Homo sapiens HAAO (3-hydroxyanthranilate 3,4-dioxygenase)

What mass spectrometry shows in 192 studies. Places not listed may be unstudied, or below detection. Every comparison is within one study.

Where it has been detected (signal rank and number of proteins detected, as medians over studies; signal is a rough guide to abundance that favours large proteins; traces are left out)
- primary hepatocytes [no. 230 of 4900 (3 studies, 180 to 280)]
- hepatocytes [no. 290 of 3500 (7 studies, 150 to 570)]
- liver [no. 360 of 4700 (20 studies, middle half 310 to 440)]
- jejunal mucosa [no. 440 of 6400 (1 study)]
- bile [no. 260 of 2000 (2 studies, 250 to 270)]
- anterior lens capsule [no. 470 of 5500 (1 study)]
- kidney tubulointerstitium [no. 760 of 6800 (1 study)]
- hepatocyte spheroids [no. 540 of 3200 (3 studies, 430 to 710)]
- NCI-H292 cells [no. 810 of 6000 (1 study)]
- jejunal enterocytes [no. 830 of 6200 (1 study)]
- exocrine pancreas parenchyma [no. 940 of 5900 (1 study)]
- metastatic pancreatic ductal adenocarcinoma tumor [no. 1000 of 7000 (1 study)]
- infrarenal aorta [no. 610 of 2300 (1 study)]
- aortic valve [no. 850 of 3800 (1 study)]
- kidney cortex [no. 1000 of 4600 (2 studies, 960 to 1100)]
- kidney [no. 800 of 2800 (8 studies, middle half 670 to 880)]
- blood [no. 520 of 950 (1 study)]
- GP2d cells [no. 1400 of 6200 (1 study)]
- kidney tubules [no. 1200 of 5000 (1 study)]
- exocrine pancreas [no. 1300 of 5800 (2 studies, 1100 to 1600)]
- carotid artery [no. 820 of 2200 (1 study)]
- femoral artery [no. 1100 of 3600 (1 study)]
- adipose tissue mast cells [no. 1100 of 3000 (1 study)]
- liver spheroids [no. 1500 of 5900 (1 study)]
- thoracic aorta [no. 1700 of 6800 (1 study)]
- liver metastasis [no. 1700 of 7000 (1 study)]
- iris [no. 1100 of 2800 (1 study)]
- urinary bladder [no. 1400 of 4600 (1 study)]
- Caco-2 cells [no. 1300 of 3900 (2 studies, 1100 to 1600)]
- skin mast cells [no. 1200 of 2900 (1 study)]
- intestine [no. 1200 of 2600 (1 study)]
- ileum [no. 1400 of 3500 (1 study)]
- tubulointerstitium [no. 880 of 1300 (1 study)]
- mobilized peripheral blood CD34+ cells [no. 2300 of 8300 (1 study)]
- mural thrombus [no. 1100 of 1700 (1 study)]
- pancreas [no. 1700 of 4500 (5 studies, 1400 to 3300)]
- rectal cancer [no. 1600 of 4000 (1 study)]
- SW1463 cells [no. 2400 of 8600 (1 study)]
- duodenum [no. 1000 of 1500 (1 study)]
- seminal vesicle [no. 1200 of 1800 (1 study)]
- carotid atherosclerotic plaque [no. 1500 of 3000 (2 studies, 820 to 2300)]
- trigeminal ganglion [no. 1300 of 2300 (1 study)]
- articular chondrocytes [no. 2400 of 7200 (1 study)]
- olfactory bulb [no. 1600 of 3300 (1 study)]
- medulla oblongata [no. 1600 of 2900 (1 study)]
- urine [no. 1400 of 2100 (2 studies)]
- anus [no. 1500 of 2600 (1 study)]
- blastocyst [no. 2300 of 5800 (1 study)]
- colorectal tumor [no. 3000 of 10000 (1 study)]
- colon mucosa [no. 1900 of 3700 (4 studies, 1600 to 2400)]
- monocyte-derived macrophages [no. 2400 of 5700 (4 studies, 1900 to 3900)]
- colon [no. 2200 of 4600 (4 studies, 1300 to 2600)]
- patient-derived tumoroids [no. 2700 of 6600 (1 study)]
- monocyte-derived mature dendritic cells (Homo sapiens with Human alphaherpesvirus 1) [no. 2100 of 3900 (1 study)]
- colorectal adenoma [no. 2500 of 5200 (2 studies, 2200 to 2800)]
- HepaRG cells [no. 1700 of 2400 (1 study)]
- leukemic stem/progenitor cells [no. 3100 of 7800 (1 study)]
- breast tumor [no. 2600 of 5800 (2 studies, 2300 to 3000)]
- breast [no. 2800 of 6600 (2 studies, 2000 to 3700)]
- pancreatic tumor [no. 3200 of 8200 (2 studies, 2700 to 3600)]
- CD34+ hematopoietic stem/progenitor cells [no. 2900 of 7000 (1 study)]
- synovial membrane [no. 2900 of 7000 (1 study)]
- adrenal gland [no. 3000 of 6900 (2 studies, 1700 to 4200)]
- mitral valve [no. 2000 of 3000 (1 study)]
- pancreatic islets [no. 2500 of 4700 (3 studies, 1900 to 2700)]
- monocyte-derived mature dendritic cells (Homo sapiens with Human alphaherpesvirus 2) [no. 2300 of 3800 (1 study)]
- prostate [no. 2500 of 4700 (2 studies, 990 to 4100)]
- ovary [no. 2300 of 3600 (2 studies, 1300 to 3300)]
- pancreatic stroma [no. 2800 of 5300 (1 study)]
- colon organoids [no. 3300 of 7400 (1 study)]
- monocyte-derived mature dendritic cells [no. 2400 of 3900 (1 study)]
- AML cells [no. 2900 of 5700 (2 studies, 2700 to 3100)]
- Huh7 cells [no. 3800 of 9800 (3 studies, 3400 to 5100)]
- brainstem [no. 2500 of 4000 (1 study)]
- right atrium [no. 2900 of 5300 (1 study)]
- skull [no. 2300 of 3300 (1 study)]
- mature monocyte-derived dendritic cells (Homo sapiens with human herpesvirus 1) [no. 2400 of 3800 (1 study)]
- HepAD38 cells [no. 2600 of 4400 (1 study)]
- left atrium [no. 2900 of 5300 (1 study)]
- mature monocyte-derived dendritic cells [no. 2500 of 3800 (1 study)]
- left ventricle [no. 3200 of 6200 (3 studies, 3100 to 5000)]
- skin [no. 3000 of 5300 (2 studies, 2600 to 3400)]
- HepG2 cells [no. 3700 of 7800 (12 studies, middle half 2300 to 4000)]
- choroid plexus organoids [no. 3300 of 6300 (1 study)]
- skin tumor [no. 3500 of 6500 (1 study)]
- THP-1 cells [no. 3400 of 6100 (5 studies, 2800 to 4300)]
- lentoid bodies [no. 4100 of 8700 (1 study)]
- SD-1 cells [no. 3300 of 5700 (1 study)]
- transplanted colon organoids [no. 3600 of 6700 (1 study)]
- pleura [no. 3400 of 5500 (1 study)]
- lung [no. 4500 of 9800 (2 studies, 3400 to 5700)]
- myocardium [no. 3500 of 6000 (1 study)]
- melanoma [no. 3600 of 6100 (2 studies, 2900 to 4300)]
- blood neutrophils [no. 3300 of 5000 (1 study)]
- Caco-2 cells (Homo sapiens with Severe acute respiratory syndrome coronavirus 2) [no. 3400 of 5200 (1 study)]
- jejunal enteroids [no. 3800 of 6700 (1 study)]
- iPSC-derived macrophages [no. 3800 of 6400 (2 studies, 2200 to 5400)]
- neutrophils [no. 3300 of 5000 (1 study)]
- THP-1 macrophages [no. 3400 of 5100 (2 studies, 3200 to 3700)]
- intestinal organoid monolayers (Homo sapiens with microbial community) [no. 3800 of 6300 (1 study)]
- peripheral blood leukemia cells [no. 3700 of 5700 (2 studies)]
- peripheral blood mononuclear cells [no. 3900 of 6300 (3 studies, 3600 to 4500)]
- heart left ventricle [no. 4200 of 6800 (2 studies, 3600 to 4800)]
- interventricular septum [no. 3800 of 5400 (1 study)]
- colon goblet cells [no. 4200 of 6800 (1 study)]
- esophagus [no. 4100 of 6000 (1 study)]
- HMy2.C1R cells [no. 4800 of 7700 (1 study)]
- medulloblastoma [no. 5000 of 7200 (1 study)]
- ovarian tumor [no. 5700 of 8900 (1 study)]

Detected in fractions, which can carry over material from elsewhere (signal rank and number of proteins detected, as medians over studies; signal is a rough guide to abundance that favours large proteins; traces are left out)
- blood, depleted of abundant proteins [no. 150 of 1100 (1 study)]
- primary hepatocytes, culture medium [no. 220 of 870 (1 study)]
- liver, S9 fraction [no. 220 of 850 (1 study)]
- liver, RIPA-soluble fraction [no. 450 of 2200 (1 study)]
- liver, low-speed pellet [no. 700 of 3600 (1 study)]
- liver, microsomes [no. 860 of 3800 (1 study)]

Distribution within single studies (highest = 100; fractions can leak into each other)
- liver cancer cell lines 100, pleura cancer cell lines 51, large intestine cancer cell lines 48, thyroid cancer cells 25, down to autonomic ganglia cancer cell lines 9
- HCC1569 cells 100, HCC1937 cells 14, BT-549 cells 14, HCC1187 cells 11, down to LCC2 cells 9
- hepatocytes 100, Kupffer cells 2
- CCRF-SB cells 100, Kasumi-10 cells 96, COG-LL-394h cells 90, COG-LL-402h cells 78, down to A3 cells 8
- HepG2 cells 100, HuH-6 cells 63, HuH-1 cells 42, Huh7 cells 39, down to Hep3B cells 35
- HepG2 cells 100, Huh-6 cells 63, HuH-1 cells 42, Huh7 cells 39, down to Hep3B cells 35

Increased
- human Calu-3 cells | SARS-CoV-2 infection (24 h) vs mock | 1.4-fold (n=3)
- primary chronic lymphocytic leukemia B cells from peripheral blood of patients, cultured ex vivo | 96 h after BCR stimulation vs before stimulation | 2.8-fold (n=6)
- differentiated epithelial cells of human colon organoids grown in vitro vs stem cells of human colon organoids grown in vitro | differentiated cells vs stem cells | 2.8-fold (n=3)
- embryoid bodies differentiated from human H9 embryonic stem cells vs human H9 embryonic stem cells | embryoid body differentiation vs undifferentiated stem cells | 1.3-fold (n=3)
- embryoid bodies differentiated from human HS980 embryonic stem cells vs human HS980 embryonic stem cells | embryoid body differentiation vs undifferentiated stem cells | 1.3-fold (n=3)
- human EW-3 Ewing sarcoma cells with doxycycline-inducible EWSR1-ERG shRNA | doxycycline-induced EWSR1-ERG knockdown vs untreated | 1.5-fold (n=3)
- frontal cortex tissue homogenates from human donors | cerebral amyloid angiopathy vs non-demented controls (Braak 0-3) | 1.5-fold (n=5)
- induced hepatocytes differentiated from human iPSCs in culture vs human induced pluripotent stem cells | induced hepatocytes vs iPSCs, both control | quantified only in iHep control (n=5)
- human Ff-I01 iPSCs differentiated into hepatocyte-like cells in 2D culture | day 11 of differentiation vs day 0 iPSCs | 2.1-fold (n=3)
- human Ff-I01 iPSCs differentiated into hepatocyte-like cells in 2D culture | day 13 of differentiation vs day 0 iPSCs | 3.2-fold (n=3)
- human Ff-I01 iPSCs differentiated into hepatocyte-like cells in 2D culture | day 17 of differentiation vs day 0 iPSCs | 3.9-fold (n=2)
- human Ff-I01 iPSCs differentiated into hepatocyte-like cells in 2D culture | day 21 of differentiation vs day 0 iPSCs | 9.3-fold (n=3)
- human jejunal enteroids derived from adult stem cells | basal-out suspension culture vs Matrigel culture, both in differentiation medium for 6 days | 7-fold (n=4)
- human jejunal enteroids derived from adult stem cells | apical-out suspension culture vs Matrigel culture, both in differentiation medium for 6 days | 34-fold (n=4)
- fresh-frozen tumour tissue from patients with liver or bile duct cancers | hepatocellular carcinoma vs intrahepatic cholangiocarcinoma on normal liver | 3.8-fold (n=6)
- WHO grade I meningioma tumour tissue from patients | formalin-fixed paraffin-embedded vs fresh frozen preservation | 2.2-fold (n=8)
- human RC-K8 lymphoma cell clones | ZNF217 knockout vs wild type | 2-fold (n=4)
- PMA-differentiated human THP-1 macrophages | MVA infection with cytosine arabinoside (12 h) vs mock-infected (12 h) | 1.5-fold (n=2)
- PMA-differentiated human THP-1 macrophages vs human THP-1 cells | PMA-differentiated M0 macrophages vs undifferentiated THP-1 monocytes | 2.1-fold (n=3)
- urine of people in living kidney transplantation | recipients 4 weeks after transplantation vs donors before transplantation | 3-fold (n=23)

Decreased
- adrenal gland tissue from children | adrenocortical tumour vs normal adrenal tissue | 4.5-fold (n=32)
- extracellular vesicles isolated from human amniotic fluid | term vs second trimester gestation | quantified only in Second trimester (n=6)
- primary B cells isolated from human peripheral blood and cultured | EBV infection (2 days) vs uninfected | 1.7-fold (n=3)
- formalin-fixed paraffin-embedded tissue from colorectal cancer patients | primary colorectal cancer tumour vs normal colon tissue | 3.2-fold (n=16)
- colon tissue from colorectal cancer patients | colorectal cancer tumor vs adjacent normal tissue | 2.2-fold (n=45)
- colorectal adenocarcinoma tissue of colorectal cancer patients vs colonic mucosa of colorectal cancer patients | colorectal adenocarcinoma vs matched benign colonic mucosa | 2.2-fold (n=15)
- microdissected parenchymal regions of pancreas from pancreatic ductal adenocarcinoma patients | neoplastic parenchyma vs histologically healthy acinar parenchyma | 36-fold (n=9)
- CD34-positive hematopoietic stem cells from mobilized peripheral blood of healthy donors, expanded in vitro | 14 days on 3D PDMS scaffolds vs day 0 | 2.3-fold (n=4)
- 3D spheroids of primary human hepatocytes | serum-free substitute vs fetal bovine serum at seeding, 1 week culture | 1.5-fold (n=4)
- infrarenal abdominal aorta tissue from human adults | aneurysm tissue without thrombus vs control aorta | 12-fold (n=5)
- adjacent non-tumour kidney tissue from patients with chromophobe renal cell carcinoma | chromophobe renal cell carcinoma tumour vs adjacent healthy kidney tissue | quantified only in healthy kidney (n=10)
- formalin-fixed paraffin-embedded kidney transplant biopsies from patients | polyomavirus BK nephropathy vs stable graft function control | 7-fold (n=5, technical repeats)
- liver tissue from patients with hepatocellular carcinoma | hepatocellular carcinoma tumor vs adjacent non-tumor tissue | 5.9-fold (n=124)
- liver tissue of hepatocellular carcinoma patients | hepatocellular carcinoma tumor vs matched adjacent non-tumor tissue | 4.7-fold (n=8)
- formalin-fixed paraffin-embedded liver tissue from patients with hepatocellular carcinoma | lymphocyte-rich hepatocellular carcinoma vs adjacent normal tissue | 2.6-fold (n=13)
- immune cell-depleted cell pellets (tumor, hepatocyte and stromal cells) from liver tissue of patients with hepatocellular carcinoma | hepatocellular carcinoma tumor vs adjacent non-tumorous liver | 7.3-fold (n=29)
- RIPA-soluble protein fraction of human liver tissue | severe alcohol-related hepatitis vs healthy liver | 6.7-fold (n=11)
- RIPA-soluble protein fraction of human liver tissue | alcohol-related cirrhosis vs healthy liver | 2.2-fold (n=11)
- RIPA-soluble protein fraction of human liver tissue | severe alcohol-related hepatitis vs alcohol-related cirrhosis | 3-fold (n=12)
- RIPA-insoluble protein fraction of human liver tissue | severe alcohol-related hepatitis vs healthy liver | 3.5-fold (n=11)
- formalin-fixed paraffin-embedded pancreas tissue from people | acinar cell carcinoma vs normal | 2-fold (n=9)
- formalin-fixed paraffin-embedded pancreas tissue from people | pancreatic ductal adenocarcinoma vs normal | 2.5-fold (n=9)
- laser-microdissected cells from formalin-fixed prostate tissue of a patient with signet ring cell carcinoma | signet ring carcinoma cells vs non-cancerous epithelial cells | 2.1-fold (n=3)

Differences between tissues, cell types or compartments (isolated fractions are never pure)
- Homo sapiens | primary adipocytes vs stromal vascular fraction | 1.9-fold lower (n=7)
- Homo sapiens | HepG2 cells vs PH5CH hepatocytes | quantified only in HepG2 (n=3)
- Homo sapiens | liver sinusoidal endothelial cells vs hepatocytes | quantified only in Hepatocytes (n=3)
- Homo sapiens | ductal organoids vs exocrine tissue | 8.5-fold lower (n=2)
- Homo sapiens | islets vs exocrine tissue, non-pregnant | 1.9-fold lower (n=6)

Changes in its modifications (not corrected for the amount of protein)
- S247 phosphorylation (P46952): human cardiac myocytes (HCM) in culture | 10% serum (10 min) vs untreated | 31-fold lower (n=4)